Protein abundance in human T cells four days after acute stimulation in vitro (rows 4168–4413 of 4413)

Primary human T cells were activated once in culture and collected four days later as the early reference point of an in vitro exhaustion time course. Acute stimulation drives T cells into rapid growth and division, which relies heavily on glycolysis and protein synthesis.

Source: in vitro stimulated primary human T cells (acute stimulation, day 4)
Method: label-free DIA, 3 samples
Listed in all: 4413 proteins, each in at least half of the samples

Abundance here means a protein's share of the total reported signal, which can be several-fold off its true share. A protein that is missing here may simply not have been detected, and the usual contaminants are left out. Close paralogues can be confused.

{"gene": "MTMR14", "name": "Phosphatidylinositol-3,5-bisphosphate 3-phosphatase MTMR14", "share (ppm)": 0.71, "found in": "3/3"}
{"gene": "PI4K2A", "name": "Phosphatidylinositol 4-kinase type 2-alpha", "share (ppm)": 0.71, "found in": "3/3"}
{"gene": "DTNBP1", "name": "Dysbindin", "share (ppm)": 0.71, "found in": "3/3"}
{"gene": "YIF1A", "name": "Protein YIF1A", "share (ppm)": 0.7, "found in": "3/3"}
{"gene": "SELENOS", "name": "Selenoprotein S", "share (ppm)": 0.7, "found in": "3/3"}
{"gene": "LGALS9", "name": "Galectin-9", "share (ppm)": 0.7, "found in": "3/3"}
{"gene": "WDR75", "name": "WD repeat-containing protein 75", "share (ppm)": 0.7, "found in": "3/3"}
{"gene": "DNAJC1", "name": "DnaJ homolog subfamily C member 1", "share (ppm)": 0.7, "found in": "3/3"}
{"gene": "ZNF787", "name": "Zinc finger protein 787", "share (ppm)": 0.7, "found in": "2/3"}
{"gene": "MOCS2", "name": "Molybdopterin synthase catalytic subunit", "share (ppm)": 0.7, "found in": "3/3"}
{"gene": "HSD17B7", "name": "3-keto-steroid reductase/17-beta-hydroxysteroid dehydrogenase 7", "share (ppm)": 0.69, "found in": "3/3"}
{"gene": "PLOD1", "name": "Procollagen-lysine,2-oxoglutarate 5-dioxygenase 1", "share (ppm)": 0.69, "found in": "3/3"}
{"gene": "CD37", "name": "Leukocyte antigen CD37", "share (ppm)": 0.69, "found in": "3/3"}
{"gene": "CEND1", "name": "Cell cycle exit and neuronal differentiation protein 1", "share (ppm)": 0.69, "found in": "3/3"}
{"gene": "GGA3", "name": "ADP-ribosylation factor-binding protein GGA3", "share (ppm)": 0.69, "found in": "3/3"}
{"gene": "MMAA", "name": "Methylmalonic aciduria type A protein, mitochondrial", "share (ppm)": 0.69, "found in": "3/3"}
{"gene": "SLC12A7", "name": "Solute carrier family 12 member 7", "share (ppm)": 0.68, "found in": "3/3"}
{"gene": "GOLPH3L", "name": "Golgi phosphoprotein 3-like", "share (ppm)": 0.68, "found in": "3/3"}
{"gene": "KIF22", "name": "Kinesin-like protein KIF22", "share (ppm)": 0.68, "found in": "3/3"}
{"gene": "GLUL", "name": "Glutamine synthetase", "share (ppm)": 0.68, "found in": "3/3"}
{"gene": "ALDH2", "name": "Aldehyde dehydrogenase, mitochondrial", "share (ppm)": 0.68, "found in": "3/3"}
{"gene": "PIK3R5", "name": "Phosphoinositide 3-kinase regulatory subunit 5", "share (ppm)": 0.68, "found in": "3/3"}
{"gene": "LIME1", "name": "Lck-interacting transmembrane adapter 1", "share (ppm)": 0.68, "found in": "3/3"}
{"gene": "RCCD1", "name": "RCC1 domain-containing protein 1", "share (ppm)": 0.68, "found in": "3/3"}
{"gene": "STYX", "name": "Serine/threonine/tyrosine-interacting protein", "share (ppm)": 0.68, "found in": "3/3"}
{"gene": "FURIN", "name": "Furin", "share (ppm)": 0.68, "found in": "3/3"}
{"gene": "METTL14", "name": "N(6)-adenosine-methyltransferase non-catalytic subunit METTL14", "share (ppm)": 0.68, "found in": "3/3"}
{"gene": "MALT1", "name": "Mucosa-associated lymphoid tissue lymphoma translocation protein 1", "share (ppm)": 0.68, "found in": "3/3"}
{"gene": "DUSP3", "name": "Dual specificity protein phosphatase 3", "share (ppm)": 0.67, "found in": "2/3"}
{"gene": "ERGIC3", "name": "Endoplasmic reticulum-Golgi intermediate compartment protein 3", "share (ppm)": 0.67, "found in": "3/3"}
{"gene": "TNFSF11", "name": "Tumor necrosis factor ligand superfamily member 11", "share (ppm)": 0.67, "found in": "3/3"}
{"gene": "PEX1", "name": "Peroxisomal ATPase PEX1", "share (ppm)": 0.67, "found in": "3/3"}
{"gene": "GYS1", "name": "Glycogen [starch] synthase, muscle", "share (ppm)": 0.67, "found in": "3/3"}
{"gene": "WARS2", "name": "Tryptophan--tRNA ligase, mitochondrial", "share (ppm)": 0.66, "found in": "3/3"}
{"gene": "SKA1", "name": "SKA complex subunit 1", "share (ppm)": 0.65, "found in": "3/3"}
{"gene": "TBC1D1", "name": "TBC1 domain family member 1", "share (ppm)": 0.65, "found in": "3/3"}
{"gene": "CREBBP", "name": "CREB-binding protein", "share (ppm)": 0.64, "found in": "3/3"}
{"gene": "KLC4", "name": "Kinesin light chain 4", "share (ppm)": 0.64, "found in": "3/3"}
{"gene": "DPH2", "name": "2-(3-amino-3-carboxypropyl)histidine synthase subunit 2", "share (ppm)": 0.64, "found in": "3/3"}
{"gene": "FBXO4", "name": "F-box only protein 4", "share (ppm)": 0.64, "found in": "3/3"}
{"gene": "TWF1", "name": "Twinfilin-1", "share (ppm)": 0.62, "found in": "3/3"}
{"gene": "HPS3", "name": "BLOC-2 complex member HPS3", "share (ppm)": 0.62, "found in": "3/3"}
{"gene": "ANK3", "name": "Ankyrin-3", "share (ppm)": 0.62, "found in": "3/3"}
{"gene": "LGALS9B", "name": "Galectin-9B", "share (ppm)": 0.62, "found in": "3/3"}
{"gene": "RP2", "name": "Protein XRP2", "share (ppm)": 0.62, "found in": "3/3"}
{"gene": "RPP38", "name": "Ribonuclease P protein subunit p38", "share (ppm)": 0.61, "found in": "3/3"}
{"gene": "VPS25", "name": "Vacuolar protein-sorting-associated protein 25", "share (ppm)": 0.61, "found in": "3/3"}
{"gene": "ABAT", "name": "4-aminobutyrate aminotransferase, mitochondrial", "share (ppm)": 0.61, "found in": "3/3"}
{"gene": "RING1", "name": "E3 ubiquitin-protein ligase RING1", "share (ppm)": 0.61, "found in": "3/3"}
{"gene": "PDE4DIP", "name": "Myomegalin", "share (ppm)": 0.6, "found in": "3/3"}
{"gene": "RNASEH2C", "name": "Ribonuclease H2 subunit C", "share (ppm)": 0.6, "found in": "3/3"}
{"gene": "ABHD16A", "name": "Phosphatidylserine lipase ABHD16A", "share (ppm)": 0.6, "found in": "3/3"}
{"gene": "PIGT", "name": "GPI-anchor transamidase component PIGT", "share (ppm)": 0.6, "found in": "3/3"}
{"gene": "ANAPC2", "name": "Anaphase-promoting complex subunit 2", "share (ppm)": 0.59, "found in": "3/3"}
{"gene": "DDX3Y", "name": "ATP-dependent RNA helicase DDX3Y", "share (ppm)": 0.59, "found in": "2/3"}
{"gene": "MAT1A", "name": "S-adenosylmethionine synthase isoform type-1", "share (ppm)": 0.58, "found in": "3/3"}
{"gene": "KCNA3", "name": "Potassium voltage-gated channel subfamily A member 3", "share (ppm)": 0.58, "found in": "3/3"}
{"gene": "XIAP", "name": "E3 ubiquitin-protein ligase XIAP", "share (ppm)": 0.58, "found in": "3/3"}
{"gene": "ANO10", "name": "Anoctamin-10", "share (ppm)": 0.58, "found in": "3/3"}
{"gene": "SETDB1", "name": "Histone-lysine N-methyltransferase SETDB1", "share (ppm)": 0.57, "found in": "3/3"}
{"gene": "ERCC1", "name": "DNA excision repair protein ERCC-1", "share (ppm)": 0.57, "found in": "3/3"}
{"gene": "GCHFR", "name": "GTP cyclohydrolase 1 feedback regulatory protein", "share (ppm)": 0.57, "found in": "3/3"}
{"gene": "HELB", "name": "DNA helicase B", "share (ppm)": 0.56, "found in": "3/3"}
{"gene": "ATG101", "name": "Autophagy-related protein 101", "share (ppm)": 0.56, "found in": "3/3"}
{"gene": "ZNF217", "name": "Zinc finger protein 217", "share (ppm)": 0.56, "found in": "3/3"}
{"gene": "NCF4", "name": "Neutrophil cytosol factor 4", "share (ppm)": 0.55, "found in": "3/3"}
{"gene": "C3orf38", "name": "Uncharacterized protein C3orf38", "share (ppm)": 0.55, "found in": "3/3"}
{"gene": "ARPC1A", "name": "Actin-related protein 2/3 complex subunit 1A", "share (ppm)": 0.55, "found in": "2/3"}
{"gene": "XRCC3", "name": "DNA repair protein XRCC3", "share (ppm)": 0.55, "found in": "3/3"}
{"gene": "GALT", "name": "Galactose-1-phosphate uridylyltransferase", "share (ppm)": 0.55, "found in": "3/3"}
{"gene": "MTMR1", "name": "Phosphatidylinositol-3-phosphate phosphatase MTMR1", "share (ppm)": 0.54, "found in": "3/3"}
{"gene": "PGS1", "name": "CDP-diacylglycerol--glycerol-3-phosphate 3-phosphatidyltransferase, mitochondrial", "share (ppm)": 0.53, "found in": "3/3"}
{"gene": "PPP1R35", "name": "Protein phosphatase 1 regulatory subunit 35", "share (ppm)": 0.53, "found in": "3/3"}
{"gene": "ZNF638", "name": "Zinc finger protein 638", "share (ppm)": 0.53, "found in": "3/3"}
{"gene": "CYTH2", "name": "Cytohesin-2", "share (ppm)": 0.53, "found in": "3/3"}
{"gene": "TCP11L1", "name": "T-complex protein 11-like protein 1", "share (ppm)": 0.53, "found in": "3/3"}
{"gene": "LAMTOR2", "name": "Ragulator complex protein LAMTOR2", "share (ppm)": 0.52, "found in": "3/3"}
{"gene": "GZMM", "name": "Granzyme M", "share (ppm)": 0.51, "found in": "3/3"}
{"gene": "ARG2", "name": "Arginase-2, mitochondrial", "share (ppm)": 0.51, "found in": "3/3"}
{"gene": "RBBP9", "name": "Serine hydrolase RBBP9", "share (ppm)": 0.51, "found in": "3/3"}
{"gene": "AFAP1L2", "name": "Actin filament-associated protein 1-like 2", "share (ppm)": 0.51, "found in": "3/3"}
{"gene": "FAM111A", "name": "Serine protease FAM111A", "share (ppm)": 0.5, "found in": "3/3"}
{"gene": "GBP3", "name": "Guanylate-binding protein 3", "share (ppm)": 0.5, "found in": "3/3"}
{"gene": "NSMAF", "name": "Protein FAN", "share (ppm)": 0.49, "found in": "2/3"}
{"gene": "EYA3", "name": "Protein phosphatase EYA3", "share (ppm)": 0.49, "found in": "3/3"}
{"gene": "ERCC4", "name": "DNA repair endonuclease XPF", "share (ppm)": 0.49, "found in": "3/3"}
{"gene": "TTYH3", "name": "Protein tweety homolog 3", "share (ppm)": 0.48, "found in": "3/3"}
{"gene": "KPNA1", "name": "Importin subunit alpha-5", "share (ppm)": 0.48, "found in": "3/3"}
{"gene": "POLE2", "name": "DNA polymerase epsilon subunit 2", "share (ppm)": 0.48, "found in": "3/3"}
{"gene": "PPP2CB", "name": "Serine/threonine-protein phosphatase 2A catalytic subunit beta isoform", "share (ppm)": 0.48, "found in": "3/3"}
{"gene": "NEDD4", "name": "E3 ubiquitin-protein ligase NEDD4", "share (ppm)": 0.48, "found in": "3/3"}
{"gene": "HSPB1", "name": "Heat shock protein beta-1", "share (ppm)": 0.47, "found in": "3/3"}
{"gene": "ESPL1", "name": "Separin", "share (ppm)": 0.47, "found in": "3/3"}
{"gene": "RAD9A", "name": "Cell cycle checkpoint control protein RAD9A", "share (ppm)": 0.47, "found in": "3/3"}
{"gene": "ASAP1", "name": "Arf-GAP with SH3 domain, ANK repeat and PH domain-containing protein 1", "share (ppm)": 0.46, "found in": "3/3"}
{"gene": "TMEM70", "name": "Transmembrane protein 70, mitochondrial", "share (ppm)": 0.46, "found in": "3/3"}
{"gene": "KCTD9", "name": "BTB/POZ domain-containing protein KCTD9", "share (ppm)": 0.46, "found in": "3/3"}
{"gene": "TBL1X", "name": "F-box-like/WD repeat-containing protein TBL1X", "share (ppm)": 0.45, "found in": "3/3"}
{"gene": "FAM169A", "name": "Soluble lamin-associated protein of 75 kDa", "share (ppm)": 0.45, "found in": "3/3"}
{"gene": "IL1A", "name": "Interleukin-1 alpha", "share (ppm)": 0.44, "found in": "3/3"}
{"gene": "RBMX2", "name": "RNA-binding motif protein, X-linked 2", "share (ppm)": 0.44, "found in": "3/3"}
{"gene": "RBL2", "name": "Retinoblastoma-like protein 2", "share (ppm)": 0.44, "found in": "3/3"}
{"gene": "ABITRAM", "name": "Protein Abitram", "share (ppm)": 0.44, "found in": "3/3"}
{"gene": "ZNF654", "name": "Zinc finger protein 654", "share (ppm)": 0.44, "found in": "3/3"}
{"gene": "ZHX2", "name": "Zinc fingers and homeoboxes protein 2", "share (ppm)": 0.43, "found in": "3/3"}
{"gene": "EXOC3", "name": "Exocyst complex component 3", "share (ppm)": 0.43, "found in": "3/3"}
{"gene": "ZNF316", "name": "Zinc finger protein 316", "share (ppm)": 0.43, "found in": "3/3"}
{"gene": "SNX15", "name": "Sorting nexin-15", "share (ppm)": 0.42, "found in": "3/3"}
{"gene": "ATP13A3", "name": "Polyamine-transporting ATPase 13A3", "share (ppm)": 0.42, "found in": "3/3"}
{"gene": "ALAD", "name": "Delta-aminolevulinic acid dehydratase", "share (ppm)": 0.42, "found in": "3/3"}
{"gene": "BUD23", "name": "18S rRNA (guanine-N(7))-methyltransferase", "share (ppm)": 0.42, "found in": "3/3"}
{"gene": "AMBRA1", "name": "Activating molecule in BECN1-regulated autophagy protein 1", "share (ppm)": 0.42, "found in": "3/3"}
{"gene": "MT-ND5", "name": "NADH-ubiquinone oxidoreductase chain 5", "share (ppm)": 0.41, "found in": "3/3"}
{"gene": "NCOA7", "name": "Nuclear receptor coactivator 7", "share (ppm)": 0.41, "found in": "3/3"}
{"gene": "PHKG2", "name": "Phosphorylase b kinase gamma catalytic chain, liver/testis isoform", "share (ppm)": 0.41, "found in": "3/3"}
{"gene": "NEU1", "name": "Sialidase-1", "share (ppm)": 0.41, "found in": "3/3"}
{"gene": "VRK2", "name": "Serine/threonine-protein kinase VRK2", "share (ppm)": 0.4, "found in": "3/3"}
{"gene": "TNF", "name": "Tumor necrosis factor", "share (ppm)": 0.4, "found in": "3/3"}
{"gene": "FBXL18", "name": "F-box/LRR-repeat protein 18", "share (ppm)": 0.4, "found in": "2/3"}
{"gene": "GCC1", "name": "GRIP and coiled-coil domain-containing protein 1", "share (ppm)": 0.39, "found in": "3/3"}
{"gene": "CDC25B", "name": "M-phase inducer phosphatase 2", "share (ppm)": 0.39, "found in": "3/3"}
{"gene": "BABAM1", "name": "BRISC and BRCA1-A complex member 1", "share (ppm)": 0.39, "found in": "3/3"}
{"gene": "MYO5A", "name": "Unconventional myosin-Va", "share (ppm)": 0.39, "found in": "3/3"}
{"gene": "NRM", "name": "Nurim", "share (ppm)": 0.39, "found in": "3/3"}
{"gene": "FARS2", "name": "Phenylalanine--tRNA ligase, mitochondrial", "share (ppm)": 0.39, "found in": "3/3"}
{"gene": "WRN", "name": "Bifunctional 3'-5' exonuclease/ATP-dependent helicase WRN", "share (ppm)": 0.38, "found in": "3/3"}
{"gene": "ITGAM", "name": "Integrin alpha-M", "share (ppm)": 0.38, "found in": "3/3"}
{"gene": "POGLUT2", "name": "Protein O-glucosyltransferase 2", "share (ppm)": 0.38, "found in": "3/3"}
{"gene": "ITPA", "name": "Inosine triphosphate pyrophosphatase", "share (ppm)": 0.38, "found in": "3/3"}
{"gene": "FN3KRP", "name": "Ketosamine-3-kinase", "share (ppm)": 0.38, "found in": "3/3"}
{"gene": "GSTM2", "name": "Glutathione S-transferase Mu 2", "share (ppm)": 0.38, "found in": "3/3"}
{"gene": "NAB1", "name": "NGFI-A-binding protein 1", "share (ppm)": 0.37, "found in": "3/3"}
{"gene": "ARID3B", "name": "AT-rich interactive domain-containing protein 3B", "share (ppm)": 0.37, "found in": "3/3"}
{"gene": "DENND11", "name": "DENN domain-containing protein 11", "share (ppm)": 0.37, "found in": "3/3"}
{"gene": "MED19", "name": "Mediator of RNA polymerase II transcription subunit 19", "share (ppm)": 0.37, "found in": "3/3"}
{"gene": "RBBP6", "name": "E3 ubiquitin-protein ligase RBBP6", "share (ppm)": 0.36, "found in": "3/3"}
{"gene": "SPNS1", "name": "Protein spinster homolog 1", "share (ppm)": 0.36, "found in": "3/3"}
{"gene": "HMGN5", "name": "High mobility group nucleosome-binding domain-containing protein 5", "share (ppm)": 0.36, "found in": "3/3"}
{"gene": "DGUOK", "name": "Deoxyguanosine kinase, mitochondrial", "share (ppm)": 0.36, "found in": "3/3"}
{"gene": "STX17", "name": "Syntaxin-17", "share (ppm)": 0.36, "found in": "3/3"}
{"gene": "BLVRB", "name": "Flavin reductase (NADPH)", "share (ppm)": 0.35, "found in": "3/3"}
{"gene": "ACSF3", "name": "Malonate--CoA ligase ACSF3, mitochondrial", "share (ppm)": 0.35, "found in": "3/3"}
{"gene": "SPDL1", "name": "Protein Spindly", "share (ppm)": 0.34, "found in": "3/3"}
{"gene": "APLP2", "name": "Amyloid beta precursor like protein 2", "share (ppm)": 0.33, "found in": "3/3"}
{"gene": "PLEKHH1", "name": "Pleckstrin homology domain-containing family H member 1", "share (ppm)": 0.32, "found in": "3/3"}
{"gene": "APTX", "name": "Aprataxin", "share (ppm)": 0.31, "found in": "3/3"}
{"gene": "PLCB3", "name": "1-phosphatidylinositol 4,5-bisphosphate phosphodiesterase beta-3", "share (ppm)": 0.31, "found in": "3/3"}
{"gene": "ARID2", "name": "AT-rich interactive domain-containing protein 2", "share (ppm)": 0.31, "found in": "3/3"}
{"gene": "MCL1", "name": "Induced myeloid leukemia cell differentiation protein Mcl-1", "share (ppm)": 0.31, "found in": "2/3"}
{"gene": "FAHD2A", "name": "Oxaloacetate tautomerase FAHD2A, mitochondrial", "share (ppm)": 0.3, "found in": "3/3"}
{"gene": "ASL", "name": "Argininosuccinate lyase", "share (ppm)": 0.29, "found in": "3/3"}
{"gene": "RAPGEF1", "name": "Rap guanine nucleotide exchange factor 1", "share (ppm)": 0.29, "found in": "3/3"}
{"gene": "ANKRD28", "name": "Serine/threonine-protein phosphatase 6 regulatory ankyrin repeat subunit A", "share (ppm)": 0.29, "found in": "3/3"}
{"gene": "POGLUT1", "name": "Protein O-glucosyltransferase 1", "share (ppm)": 0.29, "found in": "3/3"}
{"gene": "POLR1F", "name": "DNA-directed RNA polymerase I subunit RPA43", "share (ppm)": 0.29, "found in": "3/3"}
{"gene": "HPCAL1", "name": "Hippocalcin-like protein 1", "share (ppm)": 0.29, "found in": "2/3"}
{"gene": "R3HDM1", "name": "R3H domain-containing protein 1", "share (ppm)": 0.28, "found in": "3/3"}
{"gene": "MOSPD2", "name": "Motile sperm domain-containing protein 2", "share (ppm)": 0.28, "found in": "3/3"}
{"gene": "BAG3", "name": "BAG family molecular chaperone regulator 3", "share (ppm)": 0.28, "found in": "3/3"}
{"gene": "SNX8", "name": "Sorting nexin-8", "share (ppm)": 0.28, "found in": "3/3"}
{"gene": "CHCHD6", "name": "MICOS complex subunit MIC25", "share (ppm)": 0.27, "found in": "2/3"}
{"gene": "SPC24", "name": "Kinetochore protein Spc24", "share (ppm)": 0.27, "found in": "3/3"}
{"gene": "TTPAL", "name": "Alpha-tocopherol transfer protein-like", "share (ppm)": 0.27, "found in": "3/3"}
{"gene": "MPST", "name": "3-mercaptopyruvate sulfurtransferase", "share (ppm)": 0.26, "found in": "3/3"}
{"gene": "PDK2", "name": "[Pyruvate dehydrogenase (acetyl-transferring)] kinase isozyme 2, mitochondrial", "share (ppm)": 0.26, "found in": "2/3"}
{"gene": "SENP1", "name": "Sentrin-specific protease 1", "share (ppm)": 0.25, "found in": "3/3"}
{"gene": "CYB5R4", "name": "Cytochrome b5 reductase 4", "share (ppm)": 0.25, "found in": "3/3"}
{"gene": "ZDHHC20", "name": "Palmitoyltransferase ZDHHC20", "share (ppm)": 0.24, "found in": "2/3"}
{"gene": "PHRF1", "name": "PHD and RING finger domain-containing protein 1", "share (ppm)": 0.24, "found in": "3/3"}
{"gene": "NSD2", "name": "Histone-lysine N-methyltransferase NSD2", "share (ppm)": 0.23, "found in": "3/3"}
{"gene": "BTF3L4", "name": "Transcription factor BTF3 homolog 4", "share (ppm)": 0.23, "found in": "3/3"}
{"gene": "REXO4", "name": "RNA exonuclease 4", "share (ppm)": 0.23, "found in": "3/3"}
{"gene": "TTC7A", "name": "Tetratricopeptide repeat protein 7A", "share (ppm)": 0.22, "found in": "3/3"}
{"gene": "MARK1", "name": "Serine/threonine-protein kinase MARK1", "share (ppm)": 0.22, "found in": "2/3"}
{"gene": "SPTY2D1", "name": "Protein SPT2 homolog", "share (ppm)": 0.22, "found in": "3/3"}
{"gene": "CLSPN", "name": "Claspin", "share (ppm)": 0.21, "found in": "3/3"}
{"gene": "ASPM", "name": "Abnormal spindle-like microcephaly-associated protein", "share (ppm)": 0.21, "found in": "3/3"}
{"gene": "RRM2B", "name": "Ribonucleoside-diphosphate reductase subunit M2 B", "share (ppm)": 0.21, "found in": "3/3"}
{"gene": "UPF2", "name": "Regulator of nonsense transcripts 2", "share (ppm)": 0.21, "found in": "3/3"}
{"gene": "RECQL4", "name": "ATP-dependent DNA helicase Q4", "share (ppm)": 0.21, "found in": "3/3"}
{"gene": "SDF2", "name": "Stromal cell-derived factor 2", "share (ppm)": 0.21, "found in": "3/3"}
{"gene": "MRPL33", "name": "Large ribosomal subunit protein bL33m", "share (ppm)": 0.21, "found in": "3/3"}
{"gene": "ATP11A", "name": "Phospholipid-transporting ATPase IH", "share (ppm)": 0.2, "found in": "2/3"}
{"gene": "FAHD1", "name": "Oxaloacetate tautomerase FAHD1, mitochondrial", "share (ppm)": 0.2, "found in": "3/3"}
{"gene": "FBRS", "name": "Probable fibrosin-1", "share (ppm)": 0.2, "found in": "3/3"}
{"gene": "KLHL22", "name": "Kelch-like protein 22", "share (ppm)": 0.2, "found in": "3/3"}
{"gene": "ZFP36L2", "name": "mRNA decay activator protein ZFP36L2", "share (ppm)": 0.2, "found in": "2/3"}
{"gene": "CRACR2A", "name": "EF-hand calcium-binding domain-containing protein 4B", "share (ppm)": 0.19, "found in": "3/3"}
{"gene": "REPIN1", "name": "DNA-binding protein REPIN1", "share (ppm)": 0.19, "found in": "2/3"}
{"gene": "MSI2", "name": "RNA-binding protein Musashi homolog 2", "share (ppm)": 0.19, "found in": "2/3"}
{"gene": "MORF4L2", "name": "Mortality factor 4-like protein 2", "share (ppm)": 0.19, "found in": "3/3"}
{"gene": "ARHGAP35", "name": "Rho GTPase-activating protein 35", "share (ppm)": 0.18, "found in": "3/3"}
{"gene": "DGKZ", "name": "Diacylglycerol kinase zeta", "share (ppm)": 0.18, "found in": "3/3"}
{"gene": "SERGEF", "name": "Secretion-regulating guanine nucleotide exchange factor", "share (ppm)": 0.18, "found in": "3/3"}
{"gene": "RAB3A", "name": "Ras-related protein Rab-3A", "share (ppm)": 0.18, "found in": "2/3"}
{"gene": "CMPK2", "name": "UMP-CMP kinase 2, mitochondrial", "share (ppm)": 0.17, "found in": "3/3"}
{"gene": "TAPT1", "name": "Transmembrane anterior posterior transformation protein 1 homolog", "share (ppm)": 0.16, "found in": "3/3"}
{"gene": "SCRN3", "name": "Secernin-3", "share (ppm)": 0.16, "found in": "3/3"}
{"gene": "PLEKHF2", "name": "Pleckstrin homology domain-containing family F member 2", "share (ppm)": 0.15, "found in": "3/3"}
{"gene": "TSC2", "name": "Tuberin", "share (ppm)": 0.15, "found in": "2/3"}
{"gene": "NUDT16", "name": "U8 snoRNA-decapping enzyme", "share (ppm)": 0.15, "found in": "2/3"}
{"gene": "CLP1", "name": "Polyribonucleotide 5'-hydroxyl-kinase Clp1", "share (ppm)": 0.15, "found in": "3/3"}
{"gene": "KRT87P", "name": "Putative keratin-87 protein", "share (ppm)": 0.14, "found in": "3/3"}
{"gene": "MAP3K3", "name": "Mitogen-activated protein kinase kinase kinase 3", "share (ppm)": 0.14, "found in": "2/3"}
{"gene": "NF2", "name": "Merlin", "share (ppm)": 0.14, "found in": "3/3"}
{"gene": "PGAM2", "name": "Phosphoglycerate mutase 2", "share (ppm)": 0.14, "found in": "3/3"}
{"gene": "CEP76", "name": "Centrosomal protein of 76 kDa", "share (ppm)": 0.14, "found in": "2/3"}
{"gene": "ZBTB21", "name": "Zinc finger and BTB domain-containing protein 21", "share (ppm)": 0.13, "found in": "3/3"}
{"gene": "CHD3", "name": "Chromodomain-helicase-DNA-binding protein 3", "share (ppm)": 0.13, "found in": "3/3"}
{"gene": "ZC3H7A", "name": "Zinc finger CCCH domain-containing protein 7A", "share (ppm)": 0.13, "found in": "3/3"}
{"gene": "CHRAC1", "name": "Chromatin accessibility complex protein 1", "share (ppm)": 0.13, "found in": "3/3"}
{"gene": "PPIH", "name": "Peptidyl-prolyl cis-trans isomerase H", "share (ppm)": 0.12, "found in": "3/3"}
{"gene": "COQ8B", "name": "Atypical kinase COQ8B, mitochondrial", "share (ppm)": 0.12, "found in": "3/3"}
{"gene": "GRAMD1B", "name": "Protein Aster-B", "share (ppm)": 0.12, "found in": "3/3"}
{"gene": "TADA3", "name": "Transcriptional adapter 3", "share (ppm)": 0.12, "found in": "3/3"}
{"gene": "SUDS3", "name": "Sin3 histone deacetylase corepressor complex component SDS3", "share (ppm)": 0.11, "found in": "2/3"}
{"gene": "COQ3", "name": "Ubiquinone biosynthesis O-methyltransferase, mitochondrial", "share (ppm)": 0.11, "found in": "3/3"}
{"gene": "TUSC2", "name": "Tumor suppressor candidate 2", "share (ppm)": 0.11, "found in": "2/3"}
{"gene": "ZDHHC13", "name": "Palmitoyltransferase ZDHHC13", "share (ppm)": 0.11, "found in": "3/3"}
{"gene": "TAPBPL", "name": "Tapasin-related protein", "share (ppm)": 0.11, "found in": "3/3"}
{"gene": "RALGAPB", "name": "Ral GTPase-activating protein subunit beta", "share (ppm)": 0.1, "found in": "3/3"}
{"gene": "RAP2A", "name": "Ras-related protein Rap-2a", "share (ppm)": 0.1, "found in": "3/3"}
{"gene": "ZNF845", "name": "Zinc finger protein 845", "share (ppm)": 0.095, "found in": "3/3"}
{"gene": "PYROXD1", "name": "Pyridine nucleotide-disulfide oxidoreductase domain-containing protein 1", "share (ppm)": 0.094, "found in": "3/3"}
{"gene": "PRKCE", "name": "Protein kinase C epsilon type", "share (ppm)": 0.09, "found in": "2/3"}
{"gene": "COX11", "name": "Cytochrome c oxidase assembly protein COX11, mitochondrial", "share (ppm)": 0.08, "found in": "2/3"}
{"gene": "JAK2", "name": "Tyrosine-protein kinase JAK2", "share (ppm)": 0.079, "found in": "3/3"}
{"gene": "TEDC1", "name": "Tubulin epsilon and delta complex protein 1", "share (ppm)": 0.068, "found in": "2/3"}
{"gene": "ITM2B", "name": "Integral membrane protein 2B", "share (ppm)": 0.068, "found in": "2/3"}
{"gene": "TXNRD2", "name": "Thioredoxin reductase 2, mitochondrial", "share (ppm)": 0.067, "found in": "2/3"}
{"gene": "BATF3", "name": "Basic leucine zipper transcriptional factor ATF-like 3", "share (ppm)": 0.065, "found in": "3/3"}
{"gene": "CNOT6L", "name": "CCR4-NOT transcription complex subunit 6-like", "share (ppm)": 0.064, "found in": "3/3"}
{"gene": "PISD", "name": "Phosphatidylserine decarboxylase proenzyme, mitochondrial", "share (ppm)": 0.064, "found in": "2/3"}
{"gene": "EZH2", "name": "Histone-lysine N-methyltransferase EZH2", "share (ppm)": 0.058, "found in": "3/3"}
{"gene": "VMA21", "name": "Vacuolar ATPase assembly integral membrane protein VMA21", "share (ppm)": 0.055, "found in": "2/3"}
{"gene": "NR3C1", "name": "Glucocorticoid receptor", "share (ppm)": 0.053, "found in": "2/3"}
{"gene": "VAMP3", "name": "Vesicle-associated membrane protein 3", "share (ppm)": 0.05, "found in": "2/3"}
{"gene": "RALBP1", "name": "RalA-binding protein 1", "share (ppm)": 0.048, "found in": "2/3"}
{"gene": "GPR89B", "name": "Golgi pH regulator B", "share (ppm)": 0.046, "found in": "2/3"}
{"gene": "GPR89A", "name": "Golgi pH regulator A", "share (ppm)": 0.046, "found in": "2/3"}
{"gene": "ZNF281", "name": "Zinc finger protein 281", "share (ppm)": 0.045, "found in": "2/3"}
{"gene": "TRAPPC13", "name": "Trafficking protein particle complex subunit 13", "share (ppm)": 0.042, "found in": "2/3"}
{"gene": "PPP1R11", "name": "E3 ubiquitin-protein ligase PPP1R11", "share (ppm)": 0.041, "found in": "3/3"}
{"gene": "STK17A", "name": "Serine/threonine-protein kinase 17A", "share (ppm)": 0.04, "found in": "2/3"}
{"gene": "PYGM", "name": "Glycogen phosphorylase, muscle form", "share (ppm)": 0.036, "found in": "2/3"}
{"gene": "DENND4B", "name": "DENN domain-containing protein 4B", "share (ppm)": 0.027, "found in": "2/3"}